**PQQ2 photo-affinity probe targets in Pseudomonas putida KT2440 cells versus native PQQ treatment**

Pyrroloquinoline quinone (PQQ) is a redox cofactor for periplasmic sugar and alcohol dehydrogenases in proteobacteria such as P. putida. The PQQ2 probe bears a diazirine photo-cross-linker on the C4/C5 positions and an alkyne handle. Living cells were labelled with it, UV cross-linked, lysed, clicked to biotin azide and enriched on streptavidin. Cells given native PQQ were the comparison.

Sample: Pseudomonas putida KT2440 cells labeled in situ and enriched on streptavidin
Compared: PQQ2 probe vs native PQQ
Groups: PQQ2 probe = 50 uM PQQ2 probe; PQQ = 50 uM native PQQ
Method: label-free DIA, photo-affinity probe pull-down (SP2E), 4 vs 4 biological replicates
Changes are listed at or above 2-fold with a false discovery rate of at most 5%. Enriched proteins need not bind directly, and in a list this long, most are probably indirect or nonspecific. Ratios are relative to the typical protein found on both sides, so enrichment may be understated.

Of 3107 proteins tested, 226 were enriched.

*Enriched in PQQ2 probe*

| symbol | name | factor | replicates agreeing | q |
| --- | --- | --- | --- | --- |
| fliD | Flagellar hook-associated protein 2 | 47-fold | 4/4 | 1e-05 |
| fliC | Flagellin | 34-fold | 4/4 | 1e-06 |
| PP_1663 | Dehydrogenase | 21-fold | 4/4 | 9e-07 |
| PP_0188 | Uroporphyrin-III C-methyltransferase | 16-fold | 4/4 | 2e-05 |
| tig | Trigger factor | 15-fold | 4/4 | 5e-07 |
| htpG | Chaperone protein HtpG | 12-fold | 4/4 | 3e-07 |
| PP_2304 | Peptidyl-prolyl cis-trans isomerase D | 9.8-fold | 4/4 | 5e-07 |
| PP_3611 | Uncharacterized protein | 9.6-fold | 4/4 | 4e-07 |
| PP_0806 | Surface adhesion protein | 8.7-fold | 4/4 | 6e-06 |
| surA | Chaperone SurA | 8.4-fold | 4/4 | 3e-05 |
| fpvA | Outer membrane ferripyoverdine receptor FpvA, TonB-dependent | 8.1-fold | 4/4 | 2e-05 |
| PP_2853 | Transporter | 8.1-fold | 4/4 | 0.0002 |
| fklB-II | Peptidyl-prolyl cis-trans isomerase | 8-fold | 4/4 | 1e-05 |
| PP_3869 | Phage sheath protein | 7.9-fold | 4/4 | 7e-05 |
| rbsB | Ribose ABC transporter, periplasmic ribose-binding subunit | 7.8-fold | 4/4 | 2e-05 |
| PP_4637 | 5-methyltetrahydropteroyltriglutamate-homocysteine S-methyltransferase family protein | 7.8-fold | 4/4 | 3e-06 |
| etfA | Electron transfer flavoprotein subunit alpha | 7.5-fold | 4/4 | 3e-06 |
| PP_0913 | Imelysin-like domain-containing protein | 7.4-fold | 4/4 | 6e-06 |
| bamD | Outer membrane protein assembly factor BamD | 7.2-fold | 4/4 | 3e-05 |
| PP_1230 | DUF945 domain-containing protein | 7.1-fold | 4/4 | 4e-07 |
| PP_1543 | Phage protein | 6.9-fold | 4/4 | 5e-07 |
| PP_3857 | Sialate O-acetylesterase domain-containing protein | 6.8-fold | 4/4 | 0.0004 |
| PP_1555 | Phage integrase | 5.8-fold | 4/4 | 3e-06 |
| PP_0350 | Outer membrane ferrichrome-iron receptor | 5.8-fold | 4/4 | 6e-05 |
| PP_4171 | TonB-dependent receptor | 5.5-fold | 4/4 | 0.0001 |
| pal | Peptidoglycan-associated lipoprotein | 5.3-fold | 4/4 | 9e-05 |
| vacJ | VacJ lipoprotein | 5.2-fold | 4/4 | 5e-07 |
| PP_1789 | Hydrolase, haloacid dehalogenase-like family | 5.2-fold | 4/4 | 0.0006 |
| serB | Phosphoserine phosphatase | 5.2-fold | 4/4 | 3e-06 |
| PP_3455 | Multidrug efflux RND membrane fusion protein | 5.1-fold | 4/4 | 4e-05 |
| PP_1545 | Uncharacterized protein | 4.8-fold | 4/4 | 3e-06 |
| rplL | Large ribosomal subunit protein bL12 | 4.8-fold | 4/4 | 7e-05 |
| PP_3106 | Gp5/Type VI secretion system Vgr protein OB-fold domain-containing protein | 4.7-fold | 4/4 | 8e-06 |
| yegH | Transporter | 4.6-fold | 4/4 | 0.0002 |
| PP_3126 | Polysaccharide exported protein | 4.6-fold | 4/4 | 7e-05 |
| PP_1567 | Capsid protein | 4.3-fold | 4/4 | 0.0007 |
| bamA | Outer membrane protein assembly factor BamA | 4.3-fold | 4/4 | 2e-05 |
| ybiT | ATP-binding component of a transport system | 4.2-fold | 4/4 | 9e-07 |
| PP_3330 | Outer membrane ferric siderophore receptor | 4-fold | 4/4 | 0.0002 |
| PP_4872 | UPF0313 protein PP_4872 | 4-fold | 4/4 | 0.0004 |
| lpxC | UDP-3-O-acyl-N-acetylglucosamine deacetylase | 3.9-fold | 4/4 | 1e-05 |
| lptE | LPS-assembly lipoprotein LptE | 3.8-fold | 4/4 | 1e-05 |
| PP_1552 | Phage replication protein | 3.8-fold | 4/4 | 0.0009 |
| recN | DNA repair protein RecN | 3.7-fold | 4/4 | 2e-05 |
| PP_5491 | Zinc chelation protein SecC | 3.7-fold | 4/4 | 0.001 |
| PP_1538 | Phage-related protein | 3.7-fold | 4/4 | 3e-05 |
| PP_3877 | Phage major capsid protein | 3.7-fold | 4/4 | 0.01 |
| bamB | Outer membrane protein assembly factor BamB | 3.6-fold | 4/4 | 3e-05 |
| corC | Heat shock protein, Co2+ and Mg2+ efflux protein | 3.5-fold | 4/4 | 3e-05 |
| rplI | Large ribosomal subunit protein bL9 | 3.5-fold | 4/4 | 4e-07 |
| scpC | Propionyl-CoA:succinate CoA transferase | 3.4-fold | 4/4 | 1e-05 |
| prmA | Ribosomal protein L11 methyltransferase | 3.4-fold | 4/4 | 6e-05 |
| cheZ | Protein phosphatase CheZ | 3.4-fold | 4/4 | 2e-05 |
| ydcP | Peptidase | 3.3-fold | 4/4 | 0.0001 |
| PP_3104 | Uncharacterized protein | 3.2-fold | 4/4 | 3e-05 |
| PP_1788 | Uncharacterized protein | 3.2-fold | 4/4 | 0.0002 |
| PP_4881 | Iron ABC transporter, periplasmic iron-binding protein | 3.2-fold | 4/4 | 0.002 |
| PP_2355 | Response regulator receiver protein | 3.2-fold | 4/4 | 0.0003 |
| fbpA | Iron(III) iron ABC transporter, periplasmic iron-binding protein | 3.2-fold | 4/4 | 8e-05 |
| xpt | Xanthine phosphoribosyltransferase | 3.2-fold | 4/4 | 6e-05 |
| recA | Protein RecA | 3.2-fold | 4/4 | 9e-07 |
| PP_3814 | Polyamine ABC transporter, periplasmic polyamine-binding protein | 3.1-fold | 4/4 | 0.002 |
| ppa | Inorganic pyrophosphatase | 3.1-fold | 4/4 | 0.0005 |
| ttgA | Probable efflux pump periplasmic linker TtgA | 3-fold | 4/4 | 6e-05 |
| tdcG-III | L-serine dehydratase | 3-fold | 4/4 | 0.003 |
| tolC | Agglutination protein | 2.9-fold | 4/4 | 6e-05 |
| cycH | Cytochrome c-type biogenesis protein | 2.9-fold | 4/4 | 0.0002 |
| PP_4923 | Outer membrane efflux protein | 2.9-fold | 4/4 | 0.0002 |
| fliY | Periplasmic cystine-binding protein | 2.9-fold | 4/4 | 0.0003 |
| PP_0416 | Phosphoglycolate phosphatase | 2.9-fold | 4/4 | 9e-05 |
| PP_5173 | RND efflux transporter | 2.9-fold | 4/4 | 7e-05 |
| PP_4849 | DnaK protein | 2.8-fold | 4/4 | 0.0002 |
| PP_3983 | Uncharacterized protein | 2.8-fold | 4/4 | 0.001 |
| plpB | NLPA lipoprotein | 2.8-fold | 4/4 | 0.01 |
| PP_1204 | Lipoprotein | 2.8-fold | 4/4 | 0.01 |
| PP_3893 | DNA helicase | 2.7-fold | 4/4 | 0.005 |
| hemA | Glutamyl-tRNA reductase | 2.7-fold | 4/4 | 3e-05 |
| mexB | Efflux pump membrane transporter | 2.7-fold | 4/4 | 7e-05 |
| ftsY | Signal recognition particle receptor FtsY | 2.6-fold | 4/4 | 0.0005 |
| uup | ATP-binding protein Uup | 2.6-fold | 4/4 | 3e-06 |
| mgtE | Magnesium transporter MgtE | 2.6-fold | 4/4 | 3e-05 |
| PP_5587 | DUF560 domain-containing protein | 2.6-fold | 4/4 | 0.0003 |
| PP_1793 | Glycosyl transferase, group 2 family protein | 2.6-fold | 4/4 | 0.0001 |
| PP_2474 | Glutathione S-transferase family protein | 2.6-fold | 4/4 | 0.0004 |
| cmpX | Small-conductance mechanosensitive channel | 2.6-fold | 4/4 | 0.0002 |
| uvrB | UvrABC system protein B | 2.6-fold | 4/4 | 1e-05 |
| rep | ATP-dependent DNA helicase Rep | 2.6-fold | 4/4 | 3e-05 |
| PP_2420 | Outer membrane ferric siderophore receptor | 2.5-fold | 4/4 | 0.0003 |
| norM | Probable multidrug resistance protein NorM | 2.5-fold | 4/4 | 0.003 |
| PP_1838 | Sulfatase N-terminal domain-containing protein | 2.5-fold | 4/4 | 3e-05 |
| speC | Ornithine decarboxylase | 2.5-fold | 4/4 | 6e-05 |
| mqo2 | Probable malate:quinone oxidoreductase 2 | 2.5-fold | 4/4 | 6e-05 |
| PP_1786 | Glycosyl transferase | 2.5-fold | 4/4 | 2e-05 |
| PP_0769 | Sensor histidine kinase | 2.4-fold | 4/4 | 0.0008 |
| PP_3691 | DNA helicase-related protein | 2.4-fold | 4/4 | 7e-05 |
| rplJ | Large ribosomal subunit protein uL10 | 2.4-fold | 4/4 | 0.0007 |
| PP_5482 | Uncharacterized protein | 2.4-fold | 4/4 | 0.0002 |
| PP_3155 | Outer membrane ferric siderophore receptor | 2.4-fold | 4/4 | 0.002 |
| mcpS | Methyl-accepting chemotaxis protein McpS | 2.4-fold | 4/4 | 0.002 |
| rmuC | DNA recombination limiting inversions protein | 2.4-fold | 4/4 | 0.002 |
| rpsA | 30S ribosomal protein S1 | 2.4-fold | 4/4 | 0.0001 |
| trhO | tRNA uridine(34) hydroxylase | 2.4-fold | 4/4 | 0.0001 |
| paaE | Ring 1,2-phenylacetyl-CoA epoxidase, reductase subunit | 2.4-fold | 4/4 | 0.001 |
| PP_1238 | Lipoprotein | 2.4-fold | 4/4 | 0.003 |
| PP_1488 | Methyl-accepting chemotaxis transducer | 2.3-fold | 4/4 | 0.0001 |
| PP_1232 | Putative beta-barrel assembly-enhancing protease | 2.3-fold | 4/4 | 7e-05 |
| PP_3558 | Amino acid transporter, periplasmic amino acid-binding protein | 2.3-fold | 4/4 | 0.007 |
| PP_1792 | Glycosyl transferase, group 2 family protein | 2.3-fold | 4/4 | 9e-05 |
| uvrD | DNA 3'-5' helicase | 2.3-fold | 4/4 | 1e-05 |
| PP_5099 | DUF4426 domain-containing protein | 2.3-fold | 4/4 | 0.01 |
| ftsK | DNA translocase FtsK | 2.3-fold | 4/4 | 3e-05 |
| PP_1033 | Sulfatase domain protein | 2.3-fold | 4/4 | 0.001 |
| PP_1517 | RND efflux transporter | 2.3-fold | 4/4 | 8e-05 |
| PP_0909 | Imelysin-like domain-containing protein | 2.2-fold | 4/4 | 0.0004 |
| PP_5467 | DUF945 family protein | 2.2-fold | 4/4 | 0.002 |
| purL | Phosphoribosylformylglycinamidine synthase | 2.2-fold | 4/4 | 1e-05 |
| fabG | 3-oxoacyl-[acyl-carrier-protein] reductase | 2.2-fold | 4/4 | 0.007 |
| PP_0512 | Lipoprotein | 2.2-fold | 4/4 | 0.0002 |
| PP_4588 | Oxidoreductase (Nitroreductase family) | 2.2-fold | 4/4 | 0.0001 |
| ccoN-II | cytochrome-c oxidase | 2.2-fold | 4/4 | 0.002 |
| ttgC | Probable efflux pump outer membrane protein TtgC | 2.2-fold | 4/4 | 0.006 |
| PP_1689 | Long-chain fatty acid transporter | 2.2-fold | 4/4 | 0.0009 |
| obg | GTPase Obg | 2.2-fold | 4/4 | 3e-05 |
| PP_4798 | Membrane-bound lytic murein transglycosylase | 2.2-fold | 4/4 | 0.0004 |
| PP_3088 | ImpA N-terminal domain-containing protein | 2.2-fold | 4/4 | 3e-05 |
| PP_3454 | Transcriptional regulatory protein | 2.2-fold | 4/4 | 0.0003 |
| greA | Transcription elongation factor GreA | 2.2-fold | 4/4 | 0.0002 |
| PP_5562 | Uncharacterized protein | 2.2-fold | 4/4 | 0.002 |
| fliF | Flagellar M-ring protein | 2.2-fold | 4/4 | 0.0007 |
| dinG | ATP-dependent DNA helicase DinG | 2.2-fold | 4/4 | 3e-05 |
| PP_3553 | AMP-binding domain protein | 2.2-fold | 4/4 | 0.0001 |
| trkA | Trk system potassium uptake protein TrkA | 2.2-fold | 4/4 | 3e-05 |
| PP_2565 | DNA 3'-5' helicase | 2.1-fold | 4/4 | 0.003 |
| ycaO | Cofactor of beta-methylthiolation of ribosomal protein S12 | 2.1-fold | 4/4 | 3e-05 |
| PP_2348 | histidine kinase | 2.1-fold | 4/4 | 0.0006 |
| dauA | Catabolic D-arginine dehydrogenase, FAD-dependent | 2.1-fold | 4/4 | 9e-05 |
| PP_1795 | Uncharacterized protein | 2.1-fold | 4/4 | 0.0001 |
| pqqC | Pyrroloquinoline-quinone synthase | 2.1-fold | 4/4 | 3e-05 |
| PP_0725 | Conserved hypothetical TPR repeat protein | 2.1-fold | 4/4 | 0.0002 |
| dnaB | Replicative DNA helicase | 2.1-fold | 4/4 | 0.0001 |
| rapA | RNA polymerase-associated protein RapA | 2.1-fold | 4/4 | 5e-05 |
| PP_4517 | YecA family protein | 2.1-fold | 4/4 | 0.0007 |
| pvdA | L-ornithine 5-monooxygenase | 2.1-fold | 4/4 | 0.04 |
| gyrB | DNA gyrase subunit B | 2.1-fold | 4/4 | 3e-05 |
| argT | Lysine / arginine / ornithine ABC transporter-periplasmic binding protein | 2.1-fold | 4/4 | 0.002 |
| PP_5174 | Efflux membrane fusion protein, RND family | 2.1-fold | 4/4 | 0.003 |
| hemN | Coproporphyrinogen-III oxidase | 2.1-fold | 4/4 | 0.0002 |
| PP_0639 | DUF4276 family protein | 2.1-fold | 4/4 | 7e-05 |
| phaG | (R)-3-hydroxydecanoyl-ACP:CoA transacylase | 2.1-fold | 4/4 | 0.01 |
| PP_0019 | Transcriptional regulator | 2.1-fold | 4/4 | 0.001 |
| PP_0122 | DUF2782 domain-containing protein | 2.1-fold | 4/4 | 0.003 |
| tsaD | tRNA N6-adenosine threonylcarbamoyltransferase | 2.1-fold | 4/4 | 7e-05 |
| ctpA | Carboxy-terminal-processing protease | 2.1-fold | 4/4 | 0.001 |
| PP_5126 | HDOD domain-containing protein | 2.1-fold | 4/4 | 7e-05 |
| PP_0693 | Chromosome partitioning protein ParA | 2.1-fold | 4/4 | 2e-05 |
| PP_3989 | DNA (cytosine-5-)-methyltransferase | 2-fold | 4/4 | 9e-05 |
| PP_4920 | Lipoprotein | 2-fold | 4/4 | 0.001 |
| dnaEA | DNA polymerase III subunit alpha | 2-fold | 4/4 | 5e-05 |
| hscA | Chaperone protein HscA homolog | 2-fold | 4/4 | 0.0001 |
| PP_5495 | Uncharacterized protein | 2-fold | 4/4 | 0.0002 |
| PP_0139 | Lipoprotein | 2-fold | 4/4 | 0.02 |

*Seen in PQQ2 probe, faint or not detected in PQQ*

| symbol | protein name | replicates detected |
| --- | --- | --- |
| PP_3575 | Outer membrane ferric siderophore receptor | 4/4 |
| PP_1794 | DUF4214 domain-containing protein | 4/4 |
| PP_3878 | Phage minor capsid protein C | 4/4 |
| pilJ | Protein PilJ | 4/4 |
| flgE | Flagellar hook protein FlgE | 4/4 |
| flgK | Flagellar hook-associated protein 1 | 4/4 |
| flgL | Flagellar hook-associated protein FlgL | 4/4 |
| PP_2018 | BNR domain protein | 4/4 |
| PP_1569 | Phage gp6-like head-tail connector protein | 4/4 |
| ibpA | Small heat shock protein IbpA | 4/4 |
| PP_3094 | Type VI secretion system lipoprotein TssJ | 4/4 |
| PP_3804 | Metal ABC transporter substrate-binding protein | 4/4 |
| PP_1551 | Phage replication protein O | 4/4 |
| PP_3879 | Phage portal protein, HK97 family | 4/4 |
| PP_0094 | 5'-nucleotidase | 4/4 |
| PP_1581 | BNR domain protein | 4/4 |
| pvdM | Dipeptidase | 4/4 |
| PP_2924 | DNA modification/repair radical SAM protein | 4/4 |
| lolA | Outer-membrane lipoprotein carrier protein | 4/4 |
| PP_1907 | Hydrolase, haloacid dehalogenase-like family | 4/4 |
| PP_4630 | Transcriptional regulator, MerR family | 4/4 |
| rnhB | Ribonuclease HII | 4/4 |
| PP_1962 | Site-specific recombinase, phage integrase family | 4/4 |
| PP_0669 | Outer membrane ferric siderophore receptor | 4/4 |
| flgF | Flagellar basal-body rod protein FlgF | 4/4 |
| flgJ | Peptidoglycan hydrolase FlgJ | 4/4 |
| PP_1847 | TonB-dependent ferric siderophore receptor | 4/4 |
| PP_3582 | RND efflux transporter, outer membrane protein | 4/4 |
| PP_3699 | Uncharacterized protein | 4/4 |
| mcpH | Methyl-accepting chemotaxis protein McpH | 4/4 |
| PP_5611 | Transcriptional regulator | 4/4 |
| PP_2989 | Oxidoreductase, short chain dehydrogenase/reductase family | 4/4 |
| PP_3709 | Uncharacterized protein | 4/4 |
| PP_0408 | Hydrolase or acyltransferase | 4/4 |
| PP_3894 | Phage replication protein O | 4/4 |
| PP_1535 | Methyltransferase | 4/4 |
| PP_3858 | Tail fiber protein | 4/4 |
| PP_4514 | Esterase of the alpha-beta hydrolase superfamily | 4/4 |
| PP_3920 | Phage integrase | 4/4 |
| kefB-III | Glutathione-regulated potassium/H+ antiporter | 4/4 |
| PP_3907 | Uncharacterized protein | 4/4 |
| PP_3788 | Non-ribosomal peptide synthetase | 4/4 |
| dusB | tRNA-dihydrouridine synthase B | 4/4 |
| PP_3362 | Transcriptional regulator, AsnC family | 4/4 |
| PP_5489 | Uncharacterized protein | 4/4 |
| fecA | Outer membrane ferric citrate porin | 4/4 |
| PP_0160 | Ferrioxamine receptor | 4/4 |
| htrG | Signal transduction protein | 4/4 |
| PP_1498 | Lipoprotein | 4/4 |
| PP_0021 | Uncharacterized protein | 4/4 |
| PP_2839 | Helicase ATP-binding domain-containing protein | 4/4 |
| PP_3773 | DUF1654 domain-containing protein | 4/4 |
| tatC-II | Sec-independent protein translocase protein TatC | 4/4 |
| amtB | Ammonium transporter | 4/4 |
| folA | Dihydrofolate reductase | 4/4 |
| PP_3179 | Transcriptional regulator, LysR family | 4/4 |
| PP_3874 | Head-tail adaptor protein | 4/4 |
| PP_3703 | AbiJ-NTD3 domain-containing protein | 4/4 |
| bamE | Outer membrane protein assembly factor BamE | 4/4 |
| PP_3348 | GGDEF domain protein | 4/4 |
| PP_3889 | Phage integrase | 4/4 |
| PP_2956 | Ribosomal protein S6 modification protein-related protein | 4/4 |
| sixA | Phosphohistidine phosphatase SixA | 4/4 |
| pbpC | peptidoglycan glycosyltransferase | 4/4 |
| PP_3428 | Uncharacterized protein | 4/4 |

Several chaperones and folding catalysts are strongly enriched: trigger factor, HtpG, PpiD, SurA and FklB. Outer-membrane and periplasmic proteins are also prominent, such as TonB-dependent siderophore receptors, BamD, Pal and VacJ, along with the flagellar proteins FliD and flagellin. Many of these are surface-exposed and may be reached nonspecifically by the probe.